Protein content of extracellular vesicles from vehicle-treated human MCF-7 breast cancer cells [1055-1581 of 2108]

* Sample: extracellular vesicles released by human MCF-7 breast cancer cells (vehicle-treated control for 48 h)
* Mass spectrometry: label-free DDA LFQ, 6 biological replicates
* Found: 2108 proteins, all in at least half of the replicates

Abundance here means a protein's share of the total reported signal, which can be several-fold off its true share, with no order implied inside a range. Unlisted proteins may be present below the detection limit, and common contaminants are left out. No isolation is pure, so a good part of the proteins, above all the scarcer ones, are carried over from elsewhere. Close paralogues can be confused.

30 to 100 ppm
* ABCC1  annotated in: cell membrane and basolateral cell membrane
* ABCF1  annotated in: cytoplasm and nucleus
* ACACA  annotated in: cytoplasm and cytosol
* ACAD9  annotated in: mitochondrion
* ACADVL  annotated in: mitochondrion
* ACO1  annotated in: cytoplasm and cytosol
* ACOT7  annotated in: cytoplasm and cytosol
* ACP1  annotated in: cytoplasm
* ACTL6A  annotated in: nucleus
* ACTR1A  annotated in: cytoplasm and cytoskeleton
* ADAMTS19  annotated in: secreted and extracellular space
* ADGRG6  annotated in: cell membrane
* AFG3L2  annotated in: mitochondrion
* AGO2  annotated in: cytoplasm and p-body
* AHSA1  annotated in: cytoplasm and cytosol
* AK4  annotated in: mitochondrion
* AKR1C3/AKR1C1/AKR1C2  annotated in: cytoplasm
* ALDH16A1
* ANXA1  annotated in: nucleus and cytoplasm
* AP1M2  annotated in: Golgi and cytoplasmic vesicle
* AP2B1  annotated in: cell membrane and membrane
* AP2S1  annotated in: cell membrane and membrane
* AP3B1  annotated in: cytoplasmic vesicle and clathrin-coated vesicle membrane
* AP3D1  annotated in: cytoplasm and Golgi
* ARG1  annotated in: cytoplasm and cytoplasmic granule
* ARHGAP1  annotated in: cytoplasm
* ARHGAP35  annotated in: cytoplasm and cytoskeleton
* ARL1  annotated in: Golgi and membrane
* ARL8A  annotated in: late endosome membrane and lysosome
* ARL8B  annotated in: late endosome membrane and lysosome
* ASAH1
* ATP13A1  annotated in: endoplasmic reticulum
* ATP6AP2  annotated in: endoplasmic reticulum and lysosome
* ATP6V0A1  annotated in: cytoplasmic vesicle and clathrin-coated vesicle membrane
* ATP6V1A  annotated in: cytoplasm and cytosol
* ATP6V1B2  annotated in: apical cell membrane and melanosome
* B4DLN1 Mitochondrial dicarboxylate carrier
* B4GAT1  annotated in: Golgi
* BAG3  annotated in: nucleus and cytoplasm
* BAG6  annotated in: cytoplasm and cytosol
* BAIAP2  annotated in: cytoplasm and membrane
* BCAS2  annotated in: nucleus and nucleolus
* BOP1  annotated in: nucleus and nucleolus
* BRI3BP  annotated in: mitochondrion
* BZW2  annotated in: cytoplasm
* C1QBP  annotated in: mitochondrion and nucleus
* CA12  annotated in: membrane and cell membrane
* CAMK2D  annotated in: cell membrane and sarcolemma
* CAPG  annotated in: nucleus and cytoplasm
* CAPRIN1  annotated in: cytoplasm and cytoplasmic ribonucleoprotein granule
* CARM1  annotated in: nucleus and cytoplasm
* CBR1  annotated in: cytoplasm
* CCAR1  annotated in: cytoplasm and perinuclear region
* CCDC6  annotated in: cytoplasm and cytoskeleton
* CCN5  annotated in: secreted
* CD99  annotated in: membrane
* CDK1  annotated in: nucleus and cytoplasm
* CGN  annotated in: cell junction and tight junction
* CISD1  annotated in: mitochondrion
* CIT  annotated in: cytoplasm
* CLUH  annotated in: cytoplasm and cytoplasmic granule
* CMAS  annotated in: nucleus
* CNNM4/CNNM2  annotated in: cell membrane
* CNOT1  annotated in: cytoplasm and p-body
* COCH  annotated in: secreted and extracellular space
* COG7  annotated in: Golgi
* COL17A1  annotated in: cell junction and hemidesmosome
* COL3A1  annotated in: secreted and extracellular space
* COPS2  annotated in: cytoplasm and nucleus
* COPS3  annotated in: cytoplasm and nucleus
* COPS5  annotated in: cytoplasm and cytosol
* COPZ1  annotated in: cytoplasm and Golgi
* COX6B1  annotated in: mitochondrion
* COX7A2  annotated in: mitochondrion
* CPNE1  annotated in: nucleus and cytoplasm
* CRABP1  annotated in: cytoplasm
* CRIP2
* CROT  annotated in: peroxisome
* CSK  annotated in: cytoplasm and cell membrane
* CSNK1A1  annotated in: cytoplasm and cytoskeleton
* CSNK2A3/CSNK2A1
* CST3  annotated in: secreted
* CTBP2  annotated in: nucleus and synapse
* CTNNB1  annotated in: cytoplasm and nucleus
* CTPS1  annotated in: cytoplasm and cytosol
* CTSA  annotated in: lysosome
* CTTN  annotated in: cytoplasm and cytoskeleton
* CUL4A
* CYFIP2  annotated in: cytoplasm and nucleus
* DAG1  annotated in: secreted and extracellular space
* DBI  annotated in: endoplasmic reticulum and Golgi
* DDR1  annotated in: cell membrane and secreted
* DDRGK1  annotated in: endoplasmic reticulum
* DDX23  annotated in: nucleus and chromosome
* DDX42  annotated in: cytoplasm and nucleus
* DDX6  annotated in: cytoplasm and p-body
* DDX60  annotated in: cytoplasm
* DENR  annotated in: cytoplasm
* DERA  annotated in: cytoplasm and cytoplasmic granule
* DHRS2  annotated in: mitochondrion and nucleus
* DIP2B  annotated in: cell projection and dendrite
* DLAT  annotated in: mitochondrion
* DNAJC10  annotated in: endoplasmic reticulum
* DNASE2  annotated in: lysosome
* DOP1B  annotated in: early endosome membrane and Golgi
* DPP7  annotated in: lysosome and cytoplasmic vesicle
* DPYSL2  annotated in: cytoplasm and cytosol
* DTX3L  annotated in: cytoplasm and nucleus
* DYNLL1  annotated in: cytoplasm and cytoskeleton
* DYNLL2  annotated in: cytoplasm and cytoskeleton
* EBNA1BP2  annotated in: nucleus and nucleolus
* EFEMP1  annotated in: secreted and extracellular space
* EIF1AX/EIF1AY  annotated in: cytoplasm
* EIF2B3  annotated in: cytoplasm and cytosol
* EIF2B5  annotated in: cytoplasm and cytosol
* EIF3G  annotated in: cytoplasm and nucleus
* EIF3J  annotated in: cytoplasm
* EIF3K  annotated in: nucleus and cytoplasm
* EIF4E  annotated in: cytoplasm and p-body
* EIF6  annotated in: cytoplasm and nucleus
* ELAVL1  annotated in: cytoplasm and nucleus
* EMC1  annotated in: endoplasmic reticulum
* EMC8  annotated in: endoplasmic reticulum
* ENDOD1  annotated in: secreted
* EPB41L1  annotated in: cytoplasm and cytoskeleton
* EPB41L5  annotated in: cytoplasm and cell junction
* EPHB4/EPHB3  annotated in: cell membrane
* EPHX1  annotated in: microsome membrane and endoplasmic reticulum
* ERLIN2  annotated in: endoplasmic reticulum
* ETF1  annotated in: cytoplasm
* EWSR1  annotated in: nucleus and cytoplasm
* EXOC1  annotated in: midbody and midbody ring
* EXOC2  annotated in: midbody and midbody ring
* EXOC5  annotated in: cytoplasm and midbody
* EXOC8  annotated in: cytoplasm and perinuclear region
* F13A1/EPB42  annotated in: cytoplasm and secreted
* F1MCF8
* F1MJZ4
* FAM98B  annotated in: nucleus and cytoplasm
* FARSA  annotated in: cytoplasm
* FAS  annotated in: cell membrane and membrane raft
* FDPS  annotated in: cytoplasm
* FEN1  annotated in: nucleus and nucleolus
* FHL1  annotated in: cytoplasm and nucleus
* FKBP15  annotated in: cytoplasm and cell projection
* FKBP3  annotated in: nucleus
* FLII  annotated in: nucleus and cytoplasm
* FN3KRP
* FUBP1  annotated in: nucleus
* FUCA2  annotated in: secreted
* G3BP1  annotated in: cytoplasm and cytosol
* G3N0B6
* G3N0V0
* GALNT3  annotated in: Golgi
* GAN  annotated in: cytoplasm and cytoskeleton
* GAR1  annotated in: nucleus and nucleolus
* GART
* GBA1  annotated in: lysosome
* GDI1  annotated in: cytoplasm and Golgi
* GEMIN5  annotated in: nucleus and nucleoplasm
* GFUS
* GIPC1  annotated in: cytoplasm and membrane
* GLO1
* GNA11  annotated in: cell membrane and cytoplasm
* GNG10  annotated in: cell membrane
* GORASP2  annotated in: Golgi and endoplasmic reticulum
* GPC1  annotated in: cell membrane and endosome
* GPHN  annotated in: postsynaptic cell membrane and cell membrane
* GPS1  annotated in: cytoplasm and nucleus
* GRHPR
* GRPEL1  annotated in: mitochondrion
* GSK3B  annotated in: cytoplasm and nucleus
* GSR  annotated in: mitochondrion and cytoplasm
* GSTO1  annotated in: cytoplasm and cytosol
* GTF2I  annotated in: cytoplasm and nucleus
* GTPBP4  annotated in: nucleus and nucleolus
* H1-10  annotated in: nucleus and chromosome
* H1-4/H1-3  annotated in: nucleus and chromosome
* H2AC21  annotated in: nucleus and chromosome
* HDAC1  annotated in: nucleus
* HDAC2  annotated in: nucleus and cytoplasm
* HDHD3
* HEATR6
* HEBP1  annotated in: cytoplasm
* HIBADH  annotated in: mitochondrion
* HINT2  annotated in: mitochondrion
* HMOX2  annotated in: microsome membrane and endoplasmic reticulum
* HNRNPK  annotated in: cytoplasm and nucleus
* HNRNPUL1  annotated in: nucleus
* HSD17B12  annotated in: endoplasmic reticulum
* IGFBP2  annotated in: secreted
* IGFBP5  annotated in: secreted and cytoplasm
* IGSF8  annotated in: cell membrane
* ILK  annotated in: cell junction and focal adhesion
* ILVBL  annotated in: endoplasmic reticulum
* INPP4B
* IPO7  annotated in: cytoplasm and nucleus
* ITGB4  annotated in: cell membrane and cell junction
* ITPRID2  annotated in: cytoplasm
* KGD4  annotated in: mitochondrion
* KHSRP  annotated in: nucleus and cytoplasm
* KPNA4  annotated in: cytoplasm and nucleus
* KYNU  annotated in: cytoplasm and cytosol
* LDLR  annotated in: cell membrane and membrane
* LGALS7  annotated in: cytoplasm and nucleus
* LIMS1  annotated in: cell junction and focal adhesion
* LPCAT1  annotated in: endoplasmic reticulum and Golgi
* LTBP4  annotated in: secreted and extracellular space
* MAGED2/TRO
* MAGT1  annotated in: cell membrane and endoplasmic reticulum
* MAN1A1  annotated in: Golgi
* MAPK3  annotated in: cytoplasm and nucleus
* MAT2A
* MATN3  annotated in: secreted
* MCM6  annotated in: nucleus and chromosome
* MCTS1/MCTS2  annotated in: cytoplasm
* ME1  annotated in: cytoplasm
* MFGE8  annotated in: membrane and secreted
* MGAT5  annotated in: Golgi and secreted
* MOB1A/MOB1B
* MOGS  annotated in: endoplasmic reticulum
* MOV10  annotated in: cytoplasm and p-body
* MPDU1  annotated in: membrane
* MPST  annotated in: cytoplasm and mitochondrion
* MRPS27  annotated in: cytoplasm and mitochondrion
* MRTO4  annotated in: nucleus and nucleolus
* MSH2  annotated in: nucleus and chromosome
* MTA1  annotated in: nucleus and cytoplasm
* MTPN  annotated in: cytoplasm and nucleus
* MUC1
* MVD  annotated in: cytoplasm
* MYDGF  annotated in: secreted and endoplasmic reticulum
* MYG1  annotated in: nucleus and nucleoplasm
* NAA10  annotated in: cytoplasm and nucleus
* NAGK
* NAP1L4  annotated in: nucleus and cytoplasm
* NAT10  annotated in: nucleus and nucleolus
* NCBP1  annotated in: nucleus and cytoplasm
* NDUFA13  annotated in: mitochondrion and nucleus
* NDUFA4  annotated in: mitochondrion
* NDUFB10  annotated in: mitochondrion
* NDUFB4  annotated in: mitochondrion
* NDUFS1  annotated in: mitochondrion
* NIT2  annotated in: cytoplasm
* NME3  annotated in: mitochondrion and cytoplasm
* NMI  annotated in: cytoplasm and nucleus
* NOP10  annotated in: nucleus and nucleolus
* NOP2  annotated in: nucleus and nucleolus
* NOS1AP  annotated in: cell projection and filopodium
* NOTCH2  annotated in: cell membrane and nucleus
* NPEPL1
* NPM3  annotated in: nucleus and nucleolus
* NR1D2  annotated in: nucleus and cytoplasm
* NUDC  annotated in: cytoplasm and cytoskeleton
* NUDCD1  annotated in: cytoplasm and nucleus
* NUP88  annotated in: nucleus and nuclear pore complex
* OGN  annotated in: secreted and extracellular space
* OPA1  annotated in: mitochondrion
* ORMDL3/ORMDL1/ORMDL2  annotated in: endoplasmic reticulum
* PACSIN2  annotated in: cytoplasm and cytoskeleton
* PAK2/PAK3  annotated in: cytoplasm and nucleus
* PAPSS1
* PARP9  annotated in: cytoplasm and cytosol
* PDCD4  annotated in: nucleus and cytoplasm
* PDCD6  annotated in: endoplasmic reticulum and cytoplasmic vesicle
* PDHA1  annotated in: mitochondrion
* PFKM  annotated in: cytoplasm
* PGAM5  annotated in: mitochondrion
* PKP3  annotated in: nucleus and cell junction
* PLCD3  annotated in: membrane and cytoplasm
* PLSCR3  annotated in: mitochondrion and nucleus
* PLXNB2  annotated in: cell membrane
* PMPCB  annotated in: mitochondrion
* PNN  annotated in: nucleus and cell junction
* PNPT1  annotated in: cytoplasm and mitochondrion
* PODXL  annotated in: apical cell membrane and cell projection
* POLR2H  annotated in: nucleus and nucleolus
* POSTN  annotated in: Golgi and secreted
* PPAT
* PPIF  annotated in: mitochondrion
* PPP1R7  annotated in: nucleus
* PPP2R2A/PPP2R2C
* PPP2R5E  annotated in: cytoplasm
* PPP6C  annotated in: mitochondrion and cytoplasm
* PRCP  annotated in: lysosome
* PRKAR2A  annotated in: cytoplasm and cell membrane
* PRKCI  annotated in: cytoplasm and membrane
* PROM2  annotated in: apical cell membrane and basolateral cell membrane
* PROS1  annotated in: secreted
* PRPF4  annotated in: nucleus
* PSIP1  annotated in: nucleus
* PSMD9
* PSME3  annotated in: nucleus and cytoplasm
* PTBP1  annotated in: nucleus
* PTPRK  annotated in: cell junction and adherens junction
* PYCR1  annotated in: mitochondrion
* QARS1
* RAB3GAP2  annotated in: cytoplasm and endoplasmic reticulum
* RAB5C  annotated in: cell membrane and early endosome membrane
* RAB8B  annotated in: cell membrane and cytoplasmic vesicle
* RABGAP1  annotated in: cytoplasm and cytosol
* RABL3
* RACGAP1  annotated in: nucleus and cytoplasm
* RAD21  annotated in: nucleus and chromosome
* RAD23B  annotated in: nucleus and cytoplasm
* RAD50  annotated in: nucleus and chromosome
* RANGAP1  annotated in: cytoplasm and nucleus
* RAP2B  annotated in: recycling endosome membrane
* RBBP4  annotated in: nucleus and chromosome
* RBBP7  annotated in: nucleus
* RBM4/RBM4B  annotated in: nucleus and nucleolus
* RBMX/RBMXL1  annotated in: nucleus
* RECQL  annotated in: nucleus
* REEP6  annotated in: endoplasmic reticulum and cytoplasmic vesicle
* RNPEP  annotated in: secreted
* RPL29  annotated in: cytoplasm
* RPL35  annotated in: cytoplasm
* RPL9  annotated in: cytoplasm
* RPS24  annotated in: cytoplasm and nucleus
* RPS27L
* RPS6KB1/RPS6KB2  annotated in: synapse and synaptosome
* RRS1  annotated in: nucleus and nucleolus
* RSL1D1  annotated in: nucleus and nucleolus
* RTN1  annotated in: endoplasmic reticulum and Golgi
* RTRAF  annotated in: nucleus and cytoplasm
* RUFY1  annotated in: early endosome membrane
* SAFB/SAFB2  annotated in: nucleus
* SAMD9  annotated in: cytoplasm
* SAMHD1  annotated in: nucleus and chromosome
* SAP18  annotated in: nucleus and cytoplasm
* SBDS  annotated in: cytoplasm and nucleus
* SCAMP3  annotated in: membrane
* SCCPDH
* SCN4A/SCN2A  annotated in: cell membrane
* SCYL1  annotated in: cytoplasm and cytoskeleton
* SDC1  annotated in: membrane and secreted
* SEC11A  annotated in: endoplasmic reticulum
* SEC23B  annotated in: cytoplasmic vesicle and copii-coated vesicle membrane
* SEC61B  annotated in: endoplasmic reticulum
* SEC62  annotated in: endoplasmic reticulum
* SELENBP1  annotated in: nucleus and cytoplasm
* SEMA3F  annotated in: secreted
* SF3B4  annotated in: nucleus
* SF3B5  annotated in: nucleus
* SFXN3  annotated in: mitochondrion
* SH3BGRL3  annotated in: cytoplasm and cytosol
* SH3GLB2  annotated in: cytoplasm
* SHMT1  annotated in: cytoplasm
* SIN3A  annotated in: nucleus and nucleolus
* SKIC8  annotated in: nucleus and cytoplasm
* SLC29A1  annotated in: basolateral cell membrane and apical cell membrane
* SLC35B2  annotated in: Golgi
* SLC7A1  annotated in: cell membrane
* SLIRP  annotated in: mitochondrion and nucleus
* SMARCA4  annotated in: nucleus
* SNRPF  annotated in: cytoplasm and cytosol
* SNRPG/SNRPGP15  annotated in: cytoplasm and cytosol
* SNTB2  annotated in: membrane and cytoplasmic vesicle
* SNU13  annotated in: nucleus and nucleolus
* SPINT2  annotated in: cell membrane and cytoplasm
* SPON1  annotated in: secreted and extracellular space
* SPR  annotated in: cytoplasm
* SQSTM1  annotated in: cytoplasmic vesicle and autophagosome
* SRGAP2/SRGAP2B  annotated in: cell membrane and cell projection
* SRM
* SRP14  annotated in: cytoplasm
* SRP54  annotated in: nucleus and cytoplasm
* SRPRB  annotated in: endoplasmic reticulum
* SRRM1  annotated in: nucleus
* SRSF10  annotated in: nucleus and cytoplasm
* STAT3  annotated in: cytoplasm and nucleus
* STMN1  annotated in: cytoplasm and cytoskeleton
* STT3B  annotated in: endoplasmic reticulum
* SUCLG2  annotated in: mitochondrion
* SULT1A1/SULT1A4/SULT1A3  annotated in: cytoplasm
* TACO1  annotated in: mitochondrion
* TAOK3  annotated in: cytoplasm and cell membrane
* TAP1  annotated in: endoplasmic reticulum
* TAP2  annotated in: endoplasmic reticulum
* TARDBP  annotated in: nucleus and cytoplasm
* TBCB  annotated in: cytoplasm and cytoskeleton
* TECR  annotated in: endoplasmic reticulum
* TENM3  annotated in: cell membrane and cell projection
* THOC5  annotated in: nucleus and cytoplasm
* THRAP3  annotated in: nucleus and nucleoplasm
* TIMM10  annotated in: mitochondrion
* TIMP1  annotated in: secreted
* TM7SF2  annotated in: microsome membrane and endoplasmic reticulum
* TM9SF4  annotated in: membrane and Golgi
* TMED4  annotated in: endoplasmic reticulum
* TNC  annotated in: secreted and extracellular space
* TOMM70  annotated in: mitochondrion
* TOR1AIP1  annotated in: nucleus
* TPBG  annotated in: cell membrane
* TPT1  annotated in: cytoplasm
* TRA2A  annotated in: nucleus
* TRPM4  annotated in: cell membrane and endoplasmic reticulum
* TSKU  annotated in: secreted
* TSPAN6  annotated in: membrane
* TST  annotated in: mitochondrion
* TTLL12  annotated in: cytoplasm and midbody
* TXLNA
* U2SURP  annotated in: nucleus
* UACA  annotated in: nucleus and cytoplasm
* UBE2M
* UBE2V1  annotated in: nucleus
* UBTF  annotated in: nucleus and nucleolus
* UMPS
* UPF1  annotated in: cytoplasm and p-body
* UQCRQ  annotated in: mitochondrion
* USO1  annotated in: cytoplasm and cytosol
* USP14  annotated in: cytoplasm and cell membrane
* USP47  annotated in: cytoplasm
* VAMP3/VAMP2  annotated in: early endosome membrane and recycling endosome membrane
* VAPA  annotated in: endoplasmic reticulum and cell membrane
* VASP  annotated in: cytoplasm and cytoskeleton
* VPS16  annotated in: late endosome membrane and lysosome
* VPS33B  annotated in: late endosome membrane and lysosome
* WASHC4  annotated in: early endosome
* WDR11  annotated in: cytoplasm and cytoskeleton
* WDR12  annotated in: nucleus and nucleolus
* WDR18  annotated in: nucleus and nucleolus
* WDR43  annotated in: nucleus and nucleolus
* XPO5  annotated in: nucleus and cytoplasm
* XPO7  annotated in: cytoplasm and nucleus
* YES1/SRC  annotated in: cell membrane and cytoplasm
* YWHAH
* ZC3HAV1  annotated in: cytoplasm and nucleus

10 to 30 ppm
* ACAA1  annotated in: peroxisome
* AK1  annotated in: cytoplasm
* AK2  annotated in: mitochondrion
* ALDH3A2  annotated in: microsome membrane and endoplasmic reticulum
* ALDH9A1  annotated in: cytoplasm and cytosol
* ATP5IF1  annotated in: mitochondrion
* ATP6V1H  annotated in: cytoplasmic vesicle and clathrin-coated vesicle membrane
* CALD1  annotated in: cytoplasm and cytoskeleton
* CDK5RAP3  annotated in: endoplasmic reticulum and cytoplasm
* CHMP6  annotated in: endomembrane system and endosome membrane
* CLPTM1  annotated in: membrane
* COPS7A  annotated in: cytoplasm and nucleus
* CORO7  annotated in: Golgi and cytoplasmic vesicle
* COTL1  annotated in: cytoplasm and cytoskeleton
* CRISPLD1  annotated in: secreted
* CYB5R1  annotated in: membrane
* DAAM1  annotated in: cytoplasm and cytoskeleton
* DNPEP  annotated in: cytoplasm
* DPM1  annotated in: endoplasmic reticulum
* ECPAS  annotated in: endoplasmic reticulum and endosome
* EIF2B2  annotated in: cytoplasm and cytosol
* ERAP1  annotated in: endoplasmic reticulum
* FAM234A  annotated in: membrane
* FAM3C  annotated in: secreted and cytoplasmic vesicle
* FAR1  annotated in: peroxisome
* FIS1  annotated in: mitochondrion and peroxisome
* FTL  annotated in: cytoplasmic vesicle and autophagosome
* GAS6  annotated in: secreted
* GLB1  annotated in: lysosome and cytoplasm
* GMDS
* GOT1  annotated in: cytoplasm
* GPR89B/GPR89A  annotated in: Golgi
* GRB2  annotated in: nucleus and cytoplasm
* HCFC1  annotated in: cytoplasm and nucleus
* HDLBP  annotated in: cytoplasm and nucleus
* HTATSF1  annotated in: nucleus and chromosome
* IDUA  annotated in: lysosome
* IFI35  annotated in: cytoplasm and nucleus
* ITGB5  annotated in: cell membrane
* KHDRBS1/KHDRBS2  annotated in: nucleus and cytoplasm
* KPNA1  annotated in: cytoplasm and nucleus
* LFNG  annotated in: Golgi
* LMNB1  annotated in: nucleus
* MACF1  annotated in: cytoplasm and cytoskeleton
* MACROH2A2  annotated in: nucleus and chromosome
* MAN2B1  annotated in: lysosome
* MANF  annotated in: secreted and endoplasmic reticulum
* MAOA  annotated in: mitochondrion
* MAPK1  annotated in: cytoplasm and cytoskeleton
* MYBBP1A  annotated in: cytoplasm and nucleus
* MYO18A  annotated in: Golgi and cytoplasm
* NCLN  annotated in: endoplasmic reticulum
* NDUFB7  annotated in: mitochondrion
* NECTIN2  annotated in: cell membrane
* NFKB2  annotated in: nucleus and cytoplasm
* NOMO1/NOMO3/NOMO2  annotated in: endoplasmic reticulum
* NUP93  annotated in: nucleus and nuclear pore complex
* OCLN  annotated in: cell membrane and cell junction
* PCYT2
* PDS5B  annotated in: nucleus
* PFDN6
* PI4KA  annotated in: cytoplasm and cell membrane
* PMVK  annotated in: cytoplasm and cytosol
* POLR2A  annotated in: nucleus and cytoplasm
* PRELP  annotated in: secreted and extracellular space
* PRSS8  annotated in: cell membrane and secreted
* RAB5B  annotated in: cell membrane and early endosome membrane
* RANBP9  annotated in: cytoplasm and nucleus
* RBM39  annotated in: nucleus
* RELA  annotated in: nucleus and cytoplasm
* RNPS1  annotated in: nucleus and cytoplasm
* RPA1  annotated in: nucleus and pml body
* S100A9  annotated in: secreted and cytoplasm
* SAMM50  annotated in: mitochondrion and cytoplasm
* SCPEP1  annotated in: secreted
* SEC23IP  annotated in: cytoplasmic vesicle and copii-coated vesicle membrane
* SEL1L  annotated in: endoplasmic reticulum
* SF3B6  annotated in: nucleus
* SGPL1  annotated in: endoplasmic reticulum
* SKP1
* SLC27A2  annotated in: endoplasmic reticulum and peroxisome
* SMARCE1
* SMS
* SNRNP40  annotated in: nucleus
* SRPK2  annotated in: cytoplasm and nucleus
* ST14  annotated in: membrane
* ST8SIA4  annotated in: Golgi and secreted
* STX3  annotated in: apical cell membrane and nucleus
* STX7  annotated in: early endosome membrane
* SYTL2  annotated in: cytoplasm and cell membrane
* TBC1D10A  annotated in: cell projection and microvillus
* TBCA  annotated in: cytoplasm and cytoskeleton
* TFAM  annotated in: mitochondrion
* THBS3
* THOC2  annotated in: nucleus and cytoplasm
* TPD52L2
* TSN  annotated in: cytoplasm and nucleus
* TXNRD1  annotated in: cytoplasm and nucleus
* VTA1  annotated in: cytoplasm and endosome membrane